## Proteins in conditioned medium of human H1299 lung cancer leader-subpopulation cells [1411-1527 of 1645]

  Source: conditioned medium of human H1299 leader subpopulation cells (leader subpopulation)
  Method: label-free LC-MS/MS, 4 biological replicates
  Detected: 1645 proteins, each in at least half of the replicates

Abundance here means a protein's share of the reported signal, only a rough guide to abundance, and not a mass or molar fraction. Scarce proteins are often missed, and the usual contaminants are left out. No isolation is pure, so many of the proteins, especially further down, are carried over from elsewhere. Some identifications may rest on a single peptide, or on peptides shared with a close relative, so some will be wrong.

{"gene": "URM1", "protein": "Ubiquitin-related modifier 1", "share (ppm)": 42, "found_in": "3/4", "annotated_in": "cytoplasm"}
{"gene": "FTHL17", "protein": "Ferritin heavy polypeptide-like 17", "share (ppm)": 42, "found_in": "2/4", "annotated_in": ""}
{"gene": "NECAP1", "protein": "Adaptin ear-binding coat-associated protein 1", "share (ppm)": 42, "found_in": "3/4", "annotated_in": "cytoplasmic vesicle and clathrin-coated vesicle membrane"}
{"gene": "OTUD6B", "protein": "Deubiquitinase OTUD6B", "share (ppm)": 42, "found_in": "3/4", "annotated_in": ""}
{"gene": "UBE2Z", "protein": "Ubiquitin-conjugating enzyme E2 Z", "share (ppm)": 42, "found_in": "3/4", "annotated_in": "cytoplasm and nucleus"}
{"gene": "POLR2E", "protein": "DNA-directed RNA polymerases I, II, and III subunit RPABC1", "share (ppm)": 42, "found_in": "4/4", "annotated_in": "nucleus and nucleolus"}
{"gene": "SCFD1", "protein": "Sec1 family domain-containing protein 1", "share (ppm)": 42, "found_in": "4/4", "annotated_in": "cytoplasm and endoplasmic reticulum"}
{"gene": "DLG1", "protein": "Disks large homolog 1", "share (ppm)": 42, "found_in": "4/4", "annotated_in": "cell membrane and basolateral cell membrane"}
{"gene": "ITGAV", "protein": "Integrin alpha-V", "share (ppm)": 42, "found_in": "4/4", "annotated_in": "cell membrane and cell junction"}
{"gene": "ATP6V1B2/ATP6V1B1", "protein": "V-type proton ATPase subunit B, brain isoform", "share (ppm)": 42, "found_in": "3/4", "annotated_in": "apical cell membrane and melanosome"}
{"gene": "IGBP1", "protein": "Immunoglobulin-binding protein 1", "share (ppm)": 41, "found_in": "3/4", "annotated_in": "cytoplasm"}
{"gene": "SEC23A", "protein": "Protein transport protein Sec23A", "share (ppm)": 41, "found_in": "4/4", "annotated_in": "cytoplasmic vesicle and copii-coated vesicle membrane"}
{"gene": "MRI1", "protein": "Methylthioribose-1-phosphate isomerase", "share (ppm)": 41, "found_in": "3/4", "annotated_in": "nucleus and cytoplasm"}
{"gene": "PTPRJ", "protein": "Receptor-type tyrosine-protein phosphatase eta", "share (ppm)": 41, "found_in": "3/4", "annotated_in": "cell membrane and cell projection"}
{"gene": "RAP2B/RAP2C/RAP2A", "protein": "Ras-related protein Rap-2b", "share (ppm)": 41, "found_in": "4/4", "annotated_in": "recycling endosome membrane"}
{"gene": "BPNT1", "protein": "3'(2'),5'-bisphosphate nucleotidase 1", "share (ppm)": 41, "found_in": "3/4", "annotated_in": ""}
{"gene": "IPO9", "protein": "Importin-9", "share (ppm)": 41, "found_in": "3/4", "annotated_in": "cytoplasm and nucleus"}
{"gene": "PPFIBP1", "protein": "Liprin-beta-1", "share (ppm)": 41, "found_in": "3/4", "annotated_in": "cytoplasm and cell cortex"}
{"gene": "PUDP", "protein": "Pseudouridine-5'-phosphatase", "share (ppm)": 40, "found_in": "3/4", "annotated_in": ""}
{"gene": "WDR12", "protein": "Ribosome biogenesis protein WDR12", "share (ppm)": 40, "found_in": "4/4", "annotated_in": "nucleus and nucleolus"}
{"gene": "AAMP", "protein": "Angio-associated migratory cell protein", "share (ppm)": 40, "found_in": "4/4", "annotated_in": "cell membrane and cytoplasm"}
{"gene": "HDDC2", "protein": "5'-deoxynucleotidase HDDC2", "share (ppm)": 39, "found_in": "4/4", "annotated_in": ""}
{"gene": "CLPP", "protein": "ATP-dependent Clp protease proteolytic subunit, mitochondrial", "share (ppm)": 39, "found_in": "4/4", "annotated_in": "mitochondrion"}
{"gene": "METAP2", "protein": "Methionine aminopeptidase 2", "share (ppm)": 39, "found_in": "3/4", "annotated_in": "cytoplasm"}
{"gene": "SZRD1", "protein": "SUZ RNA-binding domain-containing", "share (ppm)": 39, "found_in": "4/4", "annotated_in": ""}
{"gene": "CD151", "protein": "CD151 antigen", "share (ppm)": 39, "found_in": "3/4", "annotated_in": "cell membrane"}
{"gene": "LGALS3BP", "protein": "Galectin-3-binding protein", "share (ppm)": 39, "found_in": "3/4", "annotated_in": "secreted and extracellular space"}
{"gene": "OAF", "protein": "Out at first protein homolog", "share (ppm)": 39, "found_in": "3/4", "annotated_in": ""}
{"gene": "RRAS", "protein": "Ras-related protein R-Ras", "share (ppm)": 39, "found_in": "4/4", "annotated_in": "cell membrane"}
{"gene": "POLDIP3", "protein": "Polymerase delta-interacting protein 3", "share (ppm)": 39, "found_in": "4/4", "annotated_in": "nucleus and cytoplasm"}
{"gene": "VEGFC", "protein": "Vascular endothelial growth factor C", "share (ppm)": 38, "found_in": "2/4", "annotated_in": "secreted"}
{"gene": "B4GALT1", "protein": "Beta-1,4-galactosyltransferase 1", "share (ppm)": 38, "found_in": "4/4", "annotated_in": "Golgi and cell membrane"}
{"gene": "NOP2", "protein": "28S rRNA (cytosine(4447)-C(5))-methyltransferase", "share (ppm)": 38, "found_in": "2/4", "annotated_in": "nucleus and nucleolus"}
{"gene": "DYNC1LI2", "protein": "Cytoplasmic dynein 1 light intermediate chain 2", "share (ppm)": 38, "found_in": "3/4", "annotated_in": "cytoplasm and cytoskeleton"}
{"gene": "NPLOC4", "protein": "Nuclear protein localization protein 4 homolog", "share (ppm)": 38, "found_in": "4/4", "annotated_in": "cytoplasm and cytosol"}
{"gene": "TIPRL", "protein": "TIP41-like protein", "share (ppm)": 38, "found_in": "3/4", "annotated_in": "cytoplasm"}
{"gene": "RABL6", "protein": "Rab-like protein 6", "share (ppm)": 38, "found_in": "2/4", "annotated_in": "cytoplasm and nucleus"}
{"gene": "POMGNT1", "protein": "Protein O-linked-mannose beta-1,2-N-acetylglucosaminyltransferase 1", "share (ppm)": 37, "found_in": "3/4", "annotated_in": "Golgi"}
{"gene": "ADAMTS3", "protein": "A disintegrin and metalloproteinase with thrombospondin motifs 3", "share (ppm)": 37, "found_in": "3/4", "annotated_in": "secreted and extracellular space"}
{"gene": "ITGB5", "protein": "Integrin beta-5", "share (ppm)": 37, "found_in": "4/4", "annotated_in": "cell membrane"}
{"gene": "MFAP2", "protein": "Microfibrillar-associated protein 2", "share (ppm)": 37, "found_in": "4/4", "annotated_in": "secreted and extracellular space"}
{"gene": "TRIP10", "protein": "Cdc42-interacting protein 4", "share (ppm)": 36, "found_in": "4/4", "annotated_in": "cytoplasm and cytoskeleton"}
{"gene": "PGP", "protein": "Glycerol-3-phosphate phosphatase", "share (ppm)": 36, "found_in": "4/4", "annotated_in": ""}
{"gene": "FAT3", "protein": "Protocadherin Fat 3", "share (ppm)": 36, "found_in": "2/4", "annotated_in": "membrane"}
{"gene": "RALY", "protein": "RNA-binding protein Raly", "share (ppm)": 36, "found_in": "2/4", "annotated_in": "nucleus"}
{"gene": "CETN2", "protein": "Centrin-2", "share (ppm)": 36, "found_in": "3/4", "annotated_in": "cytoplasm and cytoskeleton"}
{"gene": "STOM", "protein": "Stomatin", "share (ppm)": 36, "found_in": "3/4", "annotated_in": "cell membrane and cytoplasm"}
{"gene": "SNAP23", "protein": "Synaptosomal-associated protein 23", "share (ppm)": 36, "found_in": "4/4", "annotated_in": "cell membrane and synapse"}
{"gene": "BAX", "protein": "Apoptosis regulator BAX", "share (ppm)": 36, "found_in": "3/4", "annotated_in": "mitochondrion and cytoplasm"}
{"gene": "DDI2", "protein": "Protein DDI1 homolog 2", "share (ppm)": 36, "found_in": "3/4", "annotated_in": "cytoplasm and cytosol"}
{"gene": "EPHA5", "protein": "Ephrin type-A receptor 5", "share (ppm)": 36, "found_in": "3/4", "annotated_in": "cell membrane and cell projection"}
{"gene": "NAGK", "protein": "N-acetyl-D-glucosamine kinase", "share (ppm)": 36, "found_in": "4/4", "annotated_in": ""}
{"gene": "ELAC2", "protein": "Zinc phosphodiesterase ELAC protein 2", "share (ppm)": 36, "found_in": "2/4", "annotated_in": "mitochondrion and nucleus"}
{"gene": "EDC4", "protein": "Enhancer of mRNA-decapping protein 4", "share (ppm)": 36, "found_in": "4/4", "annotated_in": "cytoplasm and p-body"}
{"gene": "PHGDH", "protein": "D-3-phosphoglycerate dehydrogenase", "share (ppm)": 36, "found_in": "3/4", "annotated_in": ""}
{"gene": "NOP14", "protein": "Nucleolar protein 14", "share (ppm)": 36, "found_in": "3/4", "annotated_in": "nucleus and nucleolus"}
{"gene": "GBA1", "protein": "Lysosomal acid glucosylceramidase", "share (ppm)": 35, "found_in": "3/4", "annotated_in": "lysosome"}
{"gene": "UBQLN3", "protein": "Ubiquilin-3", "share (ppm)": 35, "found_in": "2/4", "annotated_in": ""}
{"gene": "TRA2B", "protein": "Transformer-2 protein homolog beta", "share (ppm)": 35, "found_in": "3/4", "annotated_in": "nucleus"}
{"gene": "SYNE2", "protein": "Nesprin-2", "share (ppm)": 35, "found_in": "3/4", "annotated_in": "nucleus and sarcoplasmic reticulum membrane"}
{"gene": "KIF23", "protein": "Kinesin-like protein KIF23", "share (ppm)": 35, "found_in": "4/4", "annotated_in": "nucleus and cytoplasm"}
{"gene": "CDK6", "protein": "Cyclin-dependent kinase 6", "share (ppm)": 35, "found_in": "4/4", "annotated_in": "cytoplasm and nucleus"}
{"gene": "SLC38A10", "protein": "Solute carrier family 38 member 10", "share (ppm)": 35, "found_in": "4/4", "annotated_in": "membrane"}
{"gene": "GNPNAT1", "protein": "Glucosamine 6-phosphate N-acetyltransferase", "share (ppm)": 35, "found_in": "3/4", "annotated_in": "Golgi and endosome membrane"}
{"gene": "LSM14A", "protein": "Protein LSM14 homolog A", "share (ppm)": 35, "found_in": "3/4", "annotated_in": "cytoplasm and p-body"}
{"gene": "CTSZ", "protein": "Cathepsin Z", "share (ppm)": 34, "found_in": "2/4", "annotated_in": "lysosome"}
{"gene": "EIF3M", "protein": "Eukaryotic translation initiation factor 3 subunit M", "share (ppm)": 34, "found_in": "4/4", "annotated_in": "cytoplasm"}
{"gene": "SMC1A", "protein": "Structural maintenance of chromosomes protein 1A", "share (ppm)": 34, "found_in": "3/4", "annotated_in": "nucleus and chromosome"}
{"gene": "ATP5F1B", "protein": "ATP synthase F(1) complex subunit beta, mitochondrial", "share (ppm)": 34, "found_in": "3/4", "annotated_in": "mitochondrion"}
{"gene": "ZC3HAV1", "protein": "Zinc finger CCCH-type antiviral protein 1", "share (ppm)": 34, "found_in": "3/4", "annotated_in": "cytoplasm and nucleus"}
{"gene": "MGAT2", "protein": "Alpha-1,6-mannosyl-glycoprotein 2-beta-N-acetylglucosaminyltransferase", "share (ppm)": 34, "found_in": "3/4", "annotated_in": "Golgi"}
{"gene": "MSRA", "protein": "Mitochondrial peptide methionine sulfoxide reductase", "share (ppm)": 34, "found_in": "3/4", "annotated_in": "mitochondrion and cytoplasm"}
{"gene": "IL1RAP", "protein": "Interleukin-1 receptor accessory protein", "share (ppm)": 33, "found_in": "4/4", "annotated_in": "cell membrane and secreted"}
{"gene": "RAP1A", "protein": "Ras-related protein Rap-1A", "share (ppm)": 33, "found_in": "2/4", "annotated_in": "cell membrane and cytoplasm"}
{"gene": "RPS10/RPS10P5", "protein": "Small ribosomal subunit protein eS10", "share (ppm)": 33, "found_in": "2/4", "annotated_in": "cytoplasm and nucleus"}
{"gene": "ADGRL2", "protein": "Adhesion G protein-coupled receptor L2", "share (ppm)": 33, "found_in": "2/4", "annotated_in": "postsynaptic cell membrane"}
{"gene": "TUFM", "protein": "Elongation factor Tu, mitochondrial", "share (ppm)": 32, "found_in": "3/4", "annotated_in": "mitochondrion"}
{"gene": "CYFIP1/CYFIP2", "protein": "Cytoplasmic FMR1-interacting protein 1", "share (ppm)": 32, "found_in": "4/4", "annotated_in": "cytoplasm and perinuclear region"}
{"gene": "GORASP2", "protein": "Golgi reassembly-stacking protein 2", "share (ppm)": 32, "found_in": "3/4", "annotated_in": "Golgi and endoplasmic reticulum"}
{"gene": "PCDH7", "protein": "Protocadherin-7", "share (ppm)": 32, "found_in": "2/4", "annotated_in": "cell membrane"}
{"gene": "IFITM3", "protein": "Interferon-induced transmembrane protein 3", "share (ppm)": 32, "found_in": "2/4", "annotated_in": "cell membrane and late endosome membrane"}
{"gene": "CCNB1", "protein": "G2/mitotic-specific cyclin-B1", "share (ppm)": 31, "found_in": "3/4", "annotated_in": "cytoplasm and nucleus"}
{"gene": "PPM1F", "protein": "Protein phosphatase 1F", "share (ppm)": 31, "found_in": "3/4", "annotated_in": ""}
{"gene": "TJP1", "protein": "Tight junction protein 1", "share (ppm)": 31, "found_in": "3/4", "annotated_in": "cell membrane and cell junction"}
{"gene": "LZIC", "protein": "Protein LZIC", "share (ppm)": 31, "found_in": "2/4", "annotated_in": ""}
{"gene": "MVP", "protein": "Major vault protein", "share (ppm)": 31, "found_in": "4/4", "annotated_in": "cytoplasm and nucleus"}
{"gene": "NAA25", "protein": "N-alpha-acetyltransferase 25, NatB auxiliary subunit", "share (ppm)": 31, "found_in": "3/4", "annotated_in": "cytoplasm"}
{"gene": "ERCC6/PGBD3", "protein": "Chimeric ERCC6-PGBD3 protein", "share (ppm)": 31, "found_in": "2/4", "annotated_in": "nucleus"}
{"gene": "CTNNB1", "protein": "Catenin beta-1", "share (ppm)": 31, "found_in": "4/4", "annotated_in": "cytoplasm and nucleus"}
{"gene": "GAA", "protein": "Lysosomal alpha-glucosidase", "share (ppm)": 30, "found_in": "4/4", "annotated_in": "lysosome"}
{"gene": "EEA1", "protein": "Early endosome antigen 1", "share (ppm)": 30, "found_in": "4/4", "annotated_in": "cytoplasm and early endosome membrane"}
{"gene": "SLC38A2", "protein": "Sodium-coupled neutral amino acid symporter 2", "share (ppm)": 30, "found_in": "2/4", "annotated_in": "cell membrane"}
{"gene": "PPP4R2", "protein": "Serine/threonine-protein phosphatase 4 regulatory subunit 2", "share (ppm)": 30, "found_in": "2/4", "annotated_in": "cytoplasm and cytoskeleton"}
{"gene": "SEC23B", "protein": "Protein transport protein Sec23B", "share (ppm)": 30, "found_in": "4/4", "annotated_in": "cytoplasmic vesicle and copii-coated vesicle membrane"}
{"gene": "PIK3IP1", "protein": "Phosphoinositide-3-kinase-interacting protein 1", "share (ppm)": 30, "found_in": "3/4", "annotated_in": "cell membrane"}
{"gene": "ADI1", "protein": "Acireductone dioxygenase", "share (ppm)": 30, "found_in": "3/4", "annotated_in": "cytoplasm and nucleus"}
{"gene": "RIGI", "protein": "Antiviral innate immune response receptor RIG-I", "share (ppm)": 30, "found_in": "3/4", "annotated_in": "cytoplasm and cell projection"}
{"gene": "MFF", "protein": "Mitochondrial fission factor", "share (ppm)": 29, "found_in": "2/4", "annotated_in": "mitochondrion and peroxisome"}
{"gene": "DIABLO", "protein": "Diablo IAP-binding mitochondrial protein", "share (ppm)": 29, "found_in": "3/4", "annotated_in": "mitochondrion and cytoplasm"}
{"gene": "PSMD14", "protein": "26S proteasome non-ATPase regulatory subunit 14", "share (ppm)": 29, "found_in": "3/4", "annotated_in": ""}
{"gene": "CMAS", "protein": "N-acylneuraminate cytidylyltransferase", "share (ppm)": 29, "found_in": "3/4", "annotated_in": "nucleus"}
{"gene": "DCTN3", "protein": "Dynactin subunit 3", "share (ppm)": 29, "found_in": "2/4", "annotated_in": "cytoplasm and cytoskeleton"}
{"gene": "SEC22B", "protein": "Vesicle-trafficking protein SEC22b", "share (ppm)": 29, "found_in": "2/4", "annotated_in": "endoplasmic reticulum and Golgi"}
{"gene": "NEO1", "protein": "Neogenin", "share (ppm)": 29, "found_in": "4/4", "annotated_in": "cell membrane"}
{"gene": "NMT2", "protein": "Glycylpeptide N-tetradecanoyltransferase 2", "share (ppm)": 29, "found_in": "2/4", "annotated_in": "cytoplasm and membrane"}
{"gene": "EXOSC2", "protein": "Exosome complex component RRP4", "share (ppm)": 29, "found_in": "3/4", "annotated_in": "cytoplasm and nucleus"}
{"gene": "CIAO2B", "protein": "Cytosolic iron-sulfur assembly component 2B", "share (ppm)": 28, "found_in": "2/4", "annotated_in": "nucleus and cytoplasm"}
{"gene": "HNRNPUL1", "protein": "Heterogeneous nuclear ribonucleoprotein U-like protein 1", "share (ppm)": 28, "found_in": "3/4", "annotated_in": "nucleus"}
{"gene": "ARRDC1", "protein": "Arrestin domain-containing protein 1", "share (ppm)": 28, "found_in": "2/4", "annotated_in": "cell membrane"}
{"gene": "PSPH", "protein": "Phosphoserine phosphatase", "share (ppm)": 28, "found_in": "2/4", "annotated_in": "cytoplasm and cytosol"}
{"gene": "CPOX", "protein": "Oxygen-dependent coproporphyrinogen-III oxidase, mitochondrial", "share (ppm)": 28, "found_in": "4/4", "annotated_in": "mitochondrion"}
{"gene": "TRPV2", "protein": "Transient receptor potential cation channel subfamily V member 2", "share (ppm)": 28, "found_in": "2/4", "annotated_in": "cell membrane and cytoplasm"}
{"gene": "CS", "protein": "Citrate synthase, mitochondrial", "share (ppm)": 28, "found_in": "3/4", "annotated_in": "mitochondrion"}
{"gene": "ZNF428", "protein": "Zinc finger protein 428", "share (ppm)": 28, "found_in": "4/4", "annotated_in": ""}
{"gene": "PPM1A", "protein": "Protein phosphatase 1A", "share (ppm)": 28, "found_in": "2/4", "annotated_in": "nucleus and cytoplasm"}
{"gene": "MAN2B2", "protein": "Epididymis-specific alpha-mannosidase", "share (ppm)": 28, "found_in": "3/4", "annotated_in": "secreted"}
{"gene": "GET4", "protein": "Golgi to ER traffic protein 4 homolog", "share (ppm)": 28, "found_in": "3/4", "annotated_in": "cytoplasm and cytosol"}